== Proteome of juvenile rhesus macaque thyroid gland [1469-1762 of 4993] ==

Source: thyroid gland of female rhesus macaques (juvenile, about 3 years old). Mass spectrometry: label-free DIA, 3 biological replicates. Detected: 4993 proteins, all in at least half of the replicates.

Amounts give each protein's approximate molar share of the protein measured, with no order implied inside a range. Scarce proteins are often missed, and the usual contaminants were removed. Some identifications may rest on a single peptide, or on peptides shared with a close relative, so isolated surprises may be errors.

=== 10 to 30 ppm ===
  A0A0B4J1D0
  A0A0H4LVA9 (Immunglobulin light chain variable region)
  A0A1D5Q082
  A0A1D5Q0P9
  A0A1D5Q0S1
  A0A1D5Q182
  A0A1D5Q284
  A0A1D5Q2Z9
  A0A1D5Q3G2
  A0A1D5Q4G7
  A0A1D5Q5D5
  A0A1D5Q5X1
  A0A1D5Q750
  A0A1D5Q808
  A0A1D5QDE4
  A0A1D5QDL5
  A0A1D5QE22
  A0A1D5QE69
  A0A1D5QEL7
  A0A1D5QG24
  A0A1D5QG35
  A0A1D5QGA4
  A0A1D5QHI0
  A0A1D5QI23 (NmrA-like family domain-containing protein 1)
  A0A1D5QQ74
  A0A1D5QQR3
  A0A1D5QU77
  A0A1D5QUF4
  A0A1D5QYT5
  A0A1D5QZU9
  A0A1D5R1C3
  A0A1D5R2C0
  A0A1D5R4A9
  A0A1D5R7B1
  A0A1D5R7B2
  A0A1D5R7L9
  A0A1D5R857
  A0A1D5R8S2
  A0A1D5R9A4
  A0A1D5RDS4
  A0A1D5RFA2
  A0A1D5RFU5
  A0A1D5RJ46
  A0A1D5RL49
  A0A1D5RL54
  ABCE1 (ATP-binding cassette sub-family E member 1) [F7GPG0]
  ABHD16A (Phosphatidylserine lipase ABHD16A) [F6QWX1]
  ACACB (acetyl-CoA carboxylase) [F7GSL6]
  ACADSB (Short/branched chain specific acyl-CoA dehydrogenase, mitochondrial) [F6Z097]
  ACAP1 (Arf-GAP with coiled-coil, ANK repeat and PH domain-containing protein) [F7HLN4]
  ACOT9 (Acyl-CoA thioesterase 9) [F6ZBG5]
  ACSL4 (long-chain-fatty-acid--CoA ligase) [F6Z9U8]
  ACSS1 (Acetyl-coenzyme A synthetase) [H9G0U1]
  ACTR1B (Actin related protein 1B) [A0A1D5Q1K4]
  ADSS2 (Adenylosuccinate synthetase isozyme 2) [F7HTL0]
  ADSSL1 (Adenylosuccinate synthetase isozyme 1) [H9FPS2]
  AK9 (Adenylate kinase 9) [A0A1D5R112]
  AKAP12 (A-kinase anchoring protein 12) [F7FKH5]
  ALAD (Delta-aminolevulinic acid dehydratase) [H9EVD3]
  ALDH1L1 (10-formyltetrahydrofolate dehydrogenase) [A0A1D5QNH6]
  ALYREF (Aly/REF export factor) [A0A1D5Q4N1]
  AP2A1 (AP-2 complex subunit alpha) [H9FQK7]
  AP2M1 (AP-2 complex subunit mu) [A0A1D5QBS6]
  ARSA (Arylsulfatase A) [F6ZZT5]
  ATL3 (Atlastin GTPase 3) [H9FSM0]
  ATP2B1 (Calcium-transporting ATPase) [F7E3S4]
  ATP5MJ (ATP synthase membrane subunit j) [F7CEF1]
  ATP5PF (ATP synthase peripheral stalk subunit F6, mitochondrial) [A0A1D5QZG5]
  ATP6V1B2 (Vacuolar proton pump subunit B) [F7GLJ4]
  AUH (AU RNA binding methylglutaconyl-CoA hydratase) [F7APJ9]
  C4BPA (C4b-binding protein alpha chain) [F6RNZ2]
  CAV2 (Caveolin) [H9FN78]
  CBR4 (3-oxoacyl-[acyl-carrier-protein] reductase) [G7MSA6]
  CBX1 (Chromobox 1) [F7GRX5]
  CD44 (CD44 antigen) [F6ZDW3]
  CFL2 (Cofilin-2) [G7MXF7]
  CHMP1B (Charged multivesicular body protein 1b) [H9EQ92]
  CKAP4 (Cytoskeleton-associated protein 4) [I0FNS0]
  CLNS1A (Methylosome subunit pICln) [A0A1D5QSS3]
  CMAS (N-acylneuraminate cytidylyltransferase) [F7H7Q2]
  COL15A1 (Collagen alpha-1(XV) chain) [A0A1D5QEI9]
  CORO1C (Coronin) [F6UBA0]
  COX8A (Cytochrome c oxidase subunit 8) [F6T9S8]
  CRYL1 (L-gulonate 3-dehydrogenase) [F6S471]
  CSRP2 (Cysteine and glycine-rich protein 2) [H9ENY8]
  CSTF3 (Cleavage stimulation factor subunit 3) [F7GX05]
  CTBP2 (C-terminal-binding protein 2) [F7ERU1]
  CYGB (Cytoglobin) [F7HG10]
  CZIB (CXXC motif containing zinc binding protein) [F6SJD2]
  DHRS4 (Dehydrogenase/reductase SDR family member 4) [H9F5A8]
  DNAJA2 (DnaJ homolog subfamily A member 2) [G7NP88]
  DNAJC30 (DnaJ homolog subfamily C member 30, mitochondrial) [G7MP04]
  DPM1 (Dolichol-phosphate mannosyltransferase subunit 1) [A0A1D5QB19]
  DUSP3 (Dual specificity protein phosphatase) [F7C5I2]
  DYNC1LI2 (Dynein light intermediate chain) [A0A1D5RCQ6]
  DYNLL1 (Dynein light chain) [H9F1Z4]
  EDC4 (Enhancer of mRNA-decapping protein 4) [F7HN31]
  EDF1 (Endothelial differentiation-related factor 1) [F7DDM7]
  EFEMP1 (EGF-containing fibulin-like extracellular matrix protein 1) [G7NA36]
  EGK_00378 (Serine/arginine-rich splicing factor 10) [G7MHN1]
  EGK_02109 (Nidogen-1) [G7MFN7]
  EGK_02919 (NIPSNAP domain-containing protein) [G7N3J5]
  EGK_03108 (NADH dehydrogenase [ubiquinone] 1 alpha subcomplex subunit 6) [G7N433]
  EGK_03985 (Transmembrane protein 43) [G7N7S8]
  EGK_04781 (Tensin-1) [G7N8W0]
  EGK_05989 (Dr1-associated corepressor) [G7NC77]
  EGK_06335 (Very-long-chain 3-oxoacyl-CoA reductase) [G7NDJ4]
  EGK_06583 (Hemoglobin epsilon chain) [G7NE40]
  EGK_07119 (Isobutyryl-CoA dehydrogenase, mitochondrial) [G7ND70]
  EGK_07163 (CLIC N-terminal domain-containing protein) [G7NEV4]
  EGK_09507 (AFG3-like protein 2) [G7NK86]
  EGK_09942 (Perilipin-4) [G7NLX4]
  EGK_10250 (Peptidoglycan recognition protein 2) [G7NM24]
  EGK_10683 (Hormone-sensitive lipase) [G7NLL9]
  EGK_11560 (Protein kinase C delta type) [G7ML26]
  EGK_11856 (Methylcrotonoyl-CoA carboxylase subunit alpha, mitochondrial) [G7MJ71]
  EGK_12329 (Tryptase alpha-1) [G7NQR3]
  EGK_13274 (Potassium voltage-gated channel subfamily E member 2) [F7CRE6]
  EGK_16258 (Aspartylglucosaminidase) [G7MSC8]
  EGK_17531 (Disintegrin and metalloproteinase domain-containing protein 10) [G7MXJ7]
  EGK_18389 (Acylphosphatase) [G7MYU3]
  EGK_18439 (Galactocerebrosidase) [G7MYY2]
  EGK_18791 (Onconeuronal antigen Ma2) [G7N0R3]
  EGK_18912 (DNA-dependent protein kinase catalytic subunit) [G7MZ94]
  EGK_18986 (Aspartyl/asparaginyl beta-hydroxylase) [G7MZF6]
  EGK_21164 (Ig-like domain-containing protein) [G8F1B6]
  EIF2S2 (Eukaryotic translation initiation factor 2 subunit 2) [H9FCG7]
  EIF3B (Eukaryotic translation initiation factor 3 subunit B) [F6RP77]
  EIF4A2 (RNA helicase) [H9F8B7]
  ELAC2 (Zinc phosphodiesterase ELAC protein 2) [H9EXR9]
  EMC6 (ER membrane protein complex subunit 6) [F7E3H9]
  EPB41L1 (Erythrocyte membrane protein band 4.1 like 1) [F6PK61]
  ETF1 (Eukaryotic peptide chain release factor subunit 1) [F7CTK0]
  F6QY71
  F6RUW5
  F6RW81
  F6SHW5
  F6STY8
  F6U3G9
  F6VJJ8 (Cutaneous T-cell lymphoma-associated antigen 5)
  F6W1Y8
  F6W8T6
  F6XY31
  F6YRS3 (Ku domain-containing protein)
  F6YSK1 (Ig-like domain-containing protein)
  F7ALX8
  F7B2E3
  F7CSP8
  F7DT48
  F7FG46 (Thioredoxin domain-containing protein 12)
  F7FM98
  F7GG28
  F7HEQ3
  F7HHF9 (26S proteasome regulatory subunit 4)
  F7HS59 (Uncharacterized protein)
  FAM82A2 (Regulator of microtubule dynamics protein 3) [H9ZAR0]
  FAM98B (Family with sequence similarity 98 member B) [A0A1D5Q0V2]
  FBLN2 (Fibulin-2) [F6UHI1]
  FBP1 (Fructose-1,6-bisphosphatase 1) [F6YGC3]
  FKBP4 (peptidylprolyl isomerase) [H9ERN7]
  FUCA2 (Alpha-L-fucosidase) [F7GUP1]
  FXYD6 (FXYD domain-containing ion transport regulator) [I0FSP6]
  FZD8 (Frizzled class receptor 8) [F7G2Z5]
  G7MTQ3
  G7N6T5
  G7NA88
  GALNS (N-acetylgalactosamine-6-sulfatase) [F7DJ55]
  GBE1 (1,4-alpha-glucan-branching enzyme) [A0A1D5R8L3]
  GFPT1 (Glutamine--fructose-6-phosphate aminotransferase [isomerizing] 1) [F6TDC4]
  GFUS (GDP-L-fucose synthase) [F7FLX2]
  GMFB (Glia maturation factor) [H9FT52]
  GNAI3 (G protein subunit alpha i3) [F6VL43]
  GNG10 (Guanine nucleotide-binding protein subunit gamma) [A0A1D5RGW5]
  GNPDA1 (Glucosamine-6-phosphate isomerase) [G7MVC5]
  GRHPR (Glyoxylate reductase/hydroxypyruvate reductase) [H9G201]
  GSS (Glutathione synthetase) [F7EMC7]
  GUSB (Beta-glucuronidase) [H9YYQ3]
  H9FN79
  HDAC1 (Histone deacetylase 1) [H9F1C8]
  HDGFL3 (HDGF like 3) [F7EE47]
  HEBP2 (Heme-binding protein 2) [F7H872]
  HIBCH (3-hydroxyisobutyryl-CoA hydrolase) [A0A1D5Q9L3]
  HPRT1 (Hypoxanthine phosphoribosyltransferase) [H9EQK3]
  HSP90AA1 (Heat shock protein HSP 90-alpha isoform 2) [H9F7Z4]
  HSPB6 (Heat shock protein beta-6) [F6PQ65]
  HTRA2 (Serine protease HTRA2, mitochondrial) [F6UNR7]
  ICAM1 (Intercellular adhesion molecule 1) [G7NKZ5]
  IGF2R (Cation-independent mannose-6-phosphate receptor) [H9Z8I5]
  ITIH2 (Inter-alpha-trypsin inhibitor heavy chain 2) [F7A9T8]
  ITIH4 (Inter-alpha-trypsin inhibitor heavy chain 4) [A0A1D5QYD0]
  IVD (Isovaleryl-CoA dehydrogenase, mitochondrial) [A0A1D5QP50]
  JAGN1 (Protein jagunal homolog 1) [G7MKR7]
  KIF5B (Kinesin-like protein) [F6TKP6]
  LAMTOR1 (Ragulator complex protein LAMTOR1) [F6V8N1]
  LIMCH1 (LIM and calponin homology domains-containing protein 1 isoform c) [H9FRK1]
  LMAN1 (Lectin, mannose binding 1) [F6SS58]
  LOC100428939 (Myosin-7) [A0A1D5QVF5]
  LOC706480 (Nucleosome assembly protein 1-like 1) [A0A1D5Q8B6]
  LOC707412 (Carboxylic ester hydrolase) [F7AA58]
  LOC711061 (Alcohol dehydrogenase 1B (class I), beta polypeptide) [F6Y3T8]
  LYPLA1 (Acyl-protein thioesterase 1) [A0A1D5Q5J5]
  Mamu-DPB1 (MHC class II protein) [A0A0M7B5C6]
  Mamu-DRB (MHC class II antigen) [W6AYL4]
  MARS1 (Methionine--tRNA ligase, cytoplasmic) [F6WGN2]
  MCEE (Methylmalonyl-CoA epimerase, mitochondrial) [A0A1D5Q5W4]
  ME2 (Malic enzyme) [A0A1D5Q5Y2]
  MECP2 (Methyl-CpG-binding protein 2) [F7GKH5]
  MOCS2 (Molybdopterin synthase sulfur carrier subunit) [F7HSD9]
  MPDU1 (Mannose-P-dolichol utilization defect 1 protein) [F6ZDI5]
  MYL11 (Myosin light chain 11) [F7EI96]
  NAA20 (N-alpha-acetyltransferase 20) [G7N327]
  NAE1 (NEDD8-activating enzyme E1 regulatory subunit) [F6RFF8]
  NAGK (N-acetyl-D-glucosamine kinase) [F6WHT9]
  NAPA (Alpha-soluble NSF attachment protein) [F6Z997]
  NAXD (ATP-dependent (S)-NAD(P)H-hydrate dehydratase) [A0A1I7Q469]
  ND5 (NADH-ubiquinone oxidoreductase chain 5) [A0A088CFX4]
  NDUFB8 (NADH dehydrogenase [ubiquinone] 1 beta subcomplex subunit 8, mitochondrial) [H9F2F5]
  NIT1 (Deaminated glutathione amidase) [F6V145]
  NMT1 (Glycylpeptide N-tetradecanoyltransferase) [A0A1D5QTZ0]
  NOP58 (Nucleolar protein 58) [A0A1D5Q1C2]
  NUDT4 (diphosphoinositol-polyphosphate diphosphatase) [H9EU90]
  NUDT5 (ADP-sugar pyrophosphatase) [A0A1D5Q9Q5]
  NUP133 (Nucleoporin 133) [F6SAY2]
  OCLN (Occludin) [F7GZ00]
  OSGEP (N(6)-L-threonylcarbamoyladenine synthase) [F7FCR0]
  PABPC4 (Polyadenylate-binding protein) [F6QKA5]
  PALM (Paralemmin-1) [A0A1D5Q535]
  PAPSS1 (Bifunctional 3'-phosphoadenosine 5'-phosphosulfate synthase 1) [F7GNZ7]
  PCCA (Propionyl-CoA carboxylase alpha chain, mitochondrial) [G7NJJ6]
  PDCD10 (Programmed cell death 10) [F6V3C0]
  PDCD5 (Programmed cell death protein 5) [F6S8R2]
  PDLIM7 (PDZ and LIM domain protein 7) [I0FWE5]
  PDXDC1 (Pyridoxal-dependent decarboxylase domain-containing protein 1) [A0A1D5Q336]
  PDXK (Pyridoxal kinase) [H9EWM2]
  PFDN5 (Prefoldin subunit 5) [F7HTC8]
  PGLYRP2 (Peptidoglycan recognition protein 2) [F6YYJ9]
  PGM3 (Phosphoacetylglucosamine mutase) [F7FDZ2]
  PGM5 (Phosphoglucomutase 5) [F7HU87]
  PLSCR4 (Phospholipid scramblase) [F6WSR1]
  PLVAP (Plasmalemma vesicle associated protein) [F6PPF4]
  POLR2C (DNA-directed RNA polymerase II subunit RPB3) [F6VRF4]
  PPIC (Peptidyl-prolyl cis-trans isomerase) [F7BC33]
  PPP3CA (Serine/threonine-protein phosphatase) [F6Q932]
  PRKAR1A (cAMP-dependent protein kinase type I-alpha regulatory subunit) [F6WM87]
  PRXL2A (Peroxiredoxin-like 2A) [H9Z3J8]
  PSIP1 (PC4 and SFRS1-interacting protein) [H9ETF8]
  PSMA5 (Proteasome subunit alpha type) [I0FTI7]
  PSMD11 (26S proteasome non-ATPase regulatory subunit 11) [G7NGU5]
  PSMD14 (26S proteasome non-ATPase regulatory subunit 14) [A0A1D5Q405]
  PSME2 (Proteasome activator complex subunit 2) [A0A1D5QTZ7]
  QSOX1 (Sulfhydryl oxidase) [H9YYW9]
  RAB21 (Ras-related protein Rab-21) [A0A1D5QIE2]
  RANBP1 (Ran-specific GTPase-activating protein) [F7GMJ1]
  RBPMS (RNA binding protein, mRNA processing factor) [F6YR91]
  RNPEP (Aminopeptidase B) [A0A1D5Q912]
  RSBN1 (Round spermatid basic protein 1) [F7DVS5]
  S100A16 (Protein S100) [H9Z3V3]
  SARNP (SAP domain-containing ribonucleoprotein) [H9EQN2]
  SCCPDH (Saccharopine dehydrogenase-like oxidoreductase) [H9ERF4]
  SCLY (Selenocysteine lyase) [F6X1J2]
  SDF2L1 (SDF2L1) [B9VV08]
  SELENOF (Selenoprotein F) [A0A1D5R8W7]
  SENP8 (Sentrin-specific protease 8) [F6YIV2]
  SEPTIN10 (Septin 10) [A0A1D5QPP0]
  SF3A1 (Splicing factor 3A subunit 1) [F7GEU6]
  SF3A3 (Splicing factor 3A subunit 3) [G7MFY2]
  SF3B1 (Splicing factor 3B subunit 1) [G7N8K3]
  SHARPIN (Sharpin) [F6X2J2]
  SHFL (Shiftless antiviral inhibitor of ribosomal frameshifting) [F7FBR3]
  SHPK (Sedoheptulokinase) [F7E3K0]
  SNRPE (Small nuclear ribonucleoprotein E) [F7GRR5]
  SNX2 (Sorting nexin-2) [F7CPF6]
  SORBS1 (Sorbin and SH3 domain containing 1) [F6QJH2]
  SORBS3 (Vinexin) [F7BB11]
  SPATS2L (SPATS2-like protein isoform a) [A0A1D5Q2L8]
  STX7 (Syntaxin-7) [F7ATP9]
  STXBP1 (Syntaxin-binding protein 1) [A0A1D5Q217]
  TBC1D9B (TBC1 domain family member 9B) [F6VDB3]
  TERF2 (Telomeric repeat-binding factor 2) [F6TW69]
  TFRC (Transferrin receptor protein 1) [F6UX47]
  TIMM9 (Mitochondrial import inner membrane translocase subunit) [F6VUA9]
  TJP2 (Tight junction protein 2) [A0A1D5Q924]
  TM9SF2 (Transmembrane 9 superfamily member) [G7NJJ2]
  TMEM198 (Transmembrane protein 198) [H9EU83]
  TMEM33 (Transmembrane protein 33) [F7H2H1]
  TMEM97 (Transmembrane protein 97) [G7NGI6]
  TRAPPC3 (Trafficking protein particle complex subunit) [A0A1D5Q8B3]
  TSN (Translin) [A0A1D5Q6F0]
  UBE2M (NEDD8-conjugating enzyme UBC12) [F6Z6D4]
  UROD (Uroporphyrinogen decarboxylase) [G7MGP2]
  UTRN (Utrophin) [F6R0R2]
  VPS13C (Vacuolar protein sorting 13 homolog C) [F7D6M1]
  VPS25 (Vacuolar protein-sorting-associated protein 25) [F6UGE3]
  YAP1 (Transcriptional coactivator YAP1) [F7FEK3]